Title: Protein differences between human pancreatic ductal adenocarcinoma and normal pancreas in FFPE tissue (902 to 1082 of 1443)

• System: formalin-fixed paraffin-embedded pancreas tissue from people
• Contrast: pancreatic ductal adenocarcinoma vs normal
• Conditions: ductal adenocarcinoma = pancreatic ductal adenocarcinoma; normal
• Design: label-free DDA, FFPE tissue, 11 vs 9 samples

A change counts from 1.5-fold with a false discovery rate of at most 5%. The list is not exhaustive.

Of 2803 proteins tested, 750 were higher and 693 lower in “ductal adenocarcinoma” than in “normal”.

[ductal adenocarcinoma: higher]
Gene,Name,Fold
PFKM,"ATP-dependent 6-phosphofructokinase, muscle type",2.2x
RRAS,Ras-related protein R-Ras,2.2x
PARVA,Alpha-parvin,2.2x
A2M,Alpha-2-macroglobulin,2.2x
ARPC3,Actin-related protein 2/3 complex subunit 3,2.2x
DDX42,ATP-dependent RNA helicase DDX42,2.2x
TOM1,Target of Myb1 membrane trafficking protein,2.2x
MRC1,Macrophage mannose receptor 1,2.2x
COL6A1,Collagen alpha-1(VI) chain,2.2x
SUMO1,Small ubiquitin-related modifier 1,2.2x
CAPN2,Calpain-2 catalytic subunit,2.2x
B7Z8Y3,Double-stranded RNA-specific adenosine deaminase,2.2x
ACTN4,Alpha-actinin-4,2.2x
ALB,Albumin,2.2x
FGG,Fibrinogen gamma chain,2.2x
DCN,Decorin,2.2x
ERMP1,Endoplasmic reticulum metallopeptidase 1,2.2x
PNP,Purine nucleoside phosphorylase,2.2x
ARHGEF1,Rho guanine nucleotide exchange factor 1,2.2x
RAB8B,Ras-related protein Rab-8B,2.2x
RELA,Transcription factor p65,2.2x
FLOT1,Flotillin-1,2.2x
CYGB,Cytoglobin,2.2x
UBA2,SUMO-activating enzyme subunit 2,2.2x
LIMS1,LIM and senescent cell antigen-like-containing domain protein 1,2.1x
THOC6,THO complex subunit 6,2.1x
ATP2B1,Plasma membrane calcium-transporting ATPase 1,2.1x
BOLA2,BolA-like protein 2,2.1x
YWHAH,14-3-3 protein eta,2.1x
PCNA,Proliferating cell nuclear antigen,2.1x
MAP1S,Microtubule-associated protein 1S,2.1x
OPTN,Optineurin,2.1x
HNRNPLL,Heterogeneous nuclear ribonucleoprotein L-like,2.1x
MFSD10,Major facilitator superfamily domain-containing protein 10,2.1x
PDCD10,Programmed cell death protein 10,2.1x
APOA2,Apolipoprotein A-II,2.1x
LIMA1,LIM domain and actin-binding protein 1,2.1x
YAP1,Transcriptional coactivator YAP1,2.1x
ENAH,Protein enabled homolog,2.1x
TBCB,Tubulin-folding cofactor B,2.1x
ACTL6A,Actin-like protein 6A,2.1x
SNW1,SNW domain-containing protein 1,2.1x
LRPAP1,Alpha-2-macroglobulin receptor-associated protein,2.1x
VIM,Vimentin,2.1x
LAD1,Ladinin-1,2.1x
TP53I3,Quinone oxidoreductase PIG3,2.1x
PTMA,Prothymosin alpha,2.1x
PON2,Serum paraoxonase/arylesterase 2,2.1x
AKAP8,A-kinase anchor protein 8,2.1x
MRPS34,Small ribosomal subunit protein mS34,2.1x
MFAP4,Microfibril-associated glycoprotein 4,2x
ITGA6,Integrin alpha-6,2x
MAP4,Microtubule-associated protein 4,2x
GPD2,"Glycerol-3-phosphate dehydrogenase, mitochondrial",2x
BAX,Apoptosis regulator BAX,2x
ADPGK,ADP-dependent glucokinase,2x
PGD,"6-phosphogluconate dehydrogenase, decarboxylating",2x
FUBP3,Far upstream element-binding protein 3,2x
RAB3GAP1,Rab3 GTPase-activating protein catalytic subunit,2x
LAMTOR3,Ragulator complex protein LAMTOR3,2x
DIAPH1,Protein diaphanous homolog 1,2x
NCBP1,Nuclear cap-binding protein subunit 1,2x
APOA4,Apolipoprotein A-IV,2x
GNAI2,Guanine nucleotide-binding protein G(i) subunit alpha-2,2x
GNAQ,Guanine nucleotide-binding protein G(q) subunit alpha,2x
DPYSL2,Dihydropyrimidinase-related protein 2,2x
UBQLN2,Ubiquilin-2,2x
TMSB4X,Thymosin beta-4,2x
CTTN,Src substrate cortactin,2x
VAMP8,Vesicle-associated membrane protein 8,2x
STX7,Syntaxin-7,2x
CD44,CD44 antigen,2x
POR,NADPH--cytochrome P450 reductase,2x
STK24,Serine/threonine-protein kinase 24,2x
CLIC4,Chloride intracellular channel protein 4,2x
TBL1XR1,F-box-like/WD repeat-containing protein TBL1XR1,2x
ACSL3,Fatty acid CoA ligase Acsl3,2x
TCERG1,Transcription elongation regulator 1,2x
LASP1,LIM and SH3 domain protein 1,2x
FKBP9,Peptidyl-prolyl cis-trans isomerase FKBP9,1.9x
SORBS3,Vinexin,1.9x
RECQL,ATP-dependent DNA helicase Q1,1.9x
DPT,Dermatopontin,1.9x
DBNL,Drebrin-like protein,1.9x
SEPTIN2,Septin-2,1.9x
DNAJB1,DnaJ homolog subfamily B member 1,1.9x
CAV2,Caveolin-2,1.9x
TBC1D5,TBC1 domain family member 5,1.9x
SNX6,Sorting nexin-6,1.9x
MEMO1,Protein MEMO1,1.9x
STAT6,Signal transducer and activator of transcription 6,1.9x

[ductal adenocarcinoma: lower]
Gene,Protein,Fold
SEC16A,Protein transport protein Sec16A,2.1x
AKR1A1,Aldo-keto reductase family 1 member A1,2.1x
SKIC3,Superkiller complex protein 3,2.1x
AQR,RNA helicase aquarius,2.1x
ACO2,"Aconitate hydratase, mitochondrial",2.1x
TSTD1,Thiosulfate:glutathione sulfurtransferase,2.1x
FH,"Fumarate hydratase, mitochondrial",2.1x
ISOC1,Isochorismatase domain-containing protein 1,2.1x
FARSB,Phenylalanine--tRNA ligase beta subunit,2.1x
CANX,Calnexin,2.1x
PDIA5,Protein disulfide-isomerase A5,2.1x
ND2,NADH-ubiquinone oxidoreductase chain 2,2.1x
NDUFV2,"NADH dehydrogenase [ubiquinone] flavoprotein 2, mitochondrial",2.1x
SDR39U1,Epimerase family protein SDR39U1,2.1x
MPC2,Mitochondrial pyruvate carrier 2,2.1x
PGM1,Phosphoglucomutase-1,2.1x
SPR,Sepiapterin reductase,2.1x
SERPINB1,Leukocyte elastase inhibitor,2x
TFAM,"Transcription factor A, mitochondrial",2x
NDUFA12,NADH dehydrogenase [ubiquinone] 1 alpha subcomplex subunit 12,2x
DAG1,Dystroglycan 1,2x
GOSR2,Golgi SNAP receptor complex member 2,2x
MYEF2,Myelin expression factor 2,2x
SLC25A4,ADP/ATP translocase 1,2x
GATD3,Glutamine amidotransferase class 1 domain containing 3,2x
TMED10,Transmembrane emp24 domain-containing protein 10,2x
BCKDK,Branched-chain alpha-ketoacid dehydrogenase kinase,2x
FN3K,Fructosamine-3-kinase,2x
FOCAD,Focadhesin,2x
EPRS1,Bifunctional glutamate/proline--tRNA ligase,2x
COASY,Bifunctional coenzyme A synthase,2x
CRYZ,Quinone oxidoreductase,2x
PARK7,Parkinson disease protein 7,2x
VARS1,Valine--tRNA ligase,2x
LRBA,Lipopolysaccharide-responsive and beige-like anchor protein,2x
COX3,Cytochrome c oxidase subunit 3,2x
STX5,Syntaxin-5,2x
HSDL2,Hydroxysteroid dehydrogenase-like protein 2,2x
BCAP31,B-cell receptor-associated protein 31,2x
CCDC9,Coiled-coil domain containing 9,2x
Q9NXW1,Translationally-controlled tumor protein,2x
MACROH2A2,Core histone macro-H2A.2,2x
PPA2,"Inorganic pyrophosphatase 2, mitochondrial",2x
SERPINB6,Serpin B6,2x
SRSF5,Serine/arginine-rich splicing factor 5,2x
GALK1,Galactokinase,2x
SEC31A,Protein transport protein Sec31A,2x
SHMT2,"Serine hydroxymethyltransferase, mitochondrial",2x
GARS1,Glycine--tRNA ligase,2x
GALT,Galactose-1-phosphate uridylyltransferase,2x
PFAS,Phosphoribosylformylglycinamidine synthase,2x
HDHD2,Haloacid dehalogenase-like hydrolase domain-containing protein 2,1.9x
NNT,"NAD(P) transhydrogenase, mitochondrial",1.9x
LDHD,"Probable D-lactate dehydrogenase, mitochondrial",1.9x
NDUFS5,NADH dehydrogenase [ubiquinone] iron-sulfur protein 5,1.9x
TPT1,Translationally-controlled tumor protein,1.9x
EIF2B3,Translation initiation factor eIF2B subunit gamma,1.9x
UGGT1,UDP-glucose:glycoprotein glucosyltransferase 1,1.9x
EEF1E1,Eukaryotic translation elongation factor 1 epsilon-1,1.9x
SCRN2,Secernin-2,1.9x
PDHA1,"Pyruvate dehydrogenase E1 component subunit alpha, somatic form, mitochondrial",1.9x
ACADVL,"Very long-chain specific acyl-CoA dehydrogenase, mitochondrial",1.9x
NDRG2,Protein NDRG2,1.9x
NDUFB9,NADH dehydrogenase [ubiquinone] 1 beta subcomplex subunit 9,1.9x
FAHD2A,"Oxaloacetate tautomerase FAHD2A, mitochondrial",1.9x
NDUFA13,NADH dehydrogenase [ubiquinone] 1 alpha subcomplex subunit 13,1.9x
IARS1,"Isoleucine--tRNA ligase, cytoplasmic",1.9x
ALDH9A1,4-trimethylaminobutyraldehyde dehydrogenase,1.9x
NDUFS4,"NADH dehydrogenase [ubiquinone] iron-sulfur protein 4, mitochondrial",1.9x
SELENOH,Selenoprotein H,1.9x
EIF5B,Eukaryotic translation initiation factor 5B,1.9x
NDUFS2,"NADH dehydrogenase [ubiquinone] iron-sulfur protein 2, mitochondrial",1.9x
SCYL1,N-terminal kinase-like protein,1.9x
SRP14,Signal recognition particle 14 kDa protein,1.9x
IDE,Insulin-degrading enzyme,1.9x
AKR7A2,Aflatoxin B1 aldehyde reductase member 2,1.9x
NDUFA9,"NADH dehydrogenase [ubiquinone] 1 alpha subcomplex subunit 9, mitochondrial",1.9x
IBA57,"Iron-sulfur cluster assembly factor IBA57, mitochondrial",1.9x
SUCLA2,Succinyl-CoA ligase subunit beta,1.9x
STT3B,Dolichyl-diphosphooligosaccharide--protein glycosyltransferase subunit STT3B,1.9x
HM13,Signal peptide peptidase,1.9x
CNPY2,Protein canopy homolog 2,1.9x
PPOX,Protoporphyrinogen oxidase,1.9x
ARCN1,Coatomer subunit delta,1.9x
CISD2,CDGSH iron-sulfur domain-containing protein 2,1.9x
RDH14,Retinol dehydrogenase 14,1.8x
NBAS,NBAS subunit of NRZ tethering complex,1.8x
GOLT1B,Vesicle transport protein GOT1B,1.8x
EEF1A1,Elongation factor 1-alpha 1,1.8x
PRRC1,Protein PRRC1,1.8x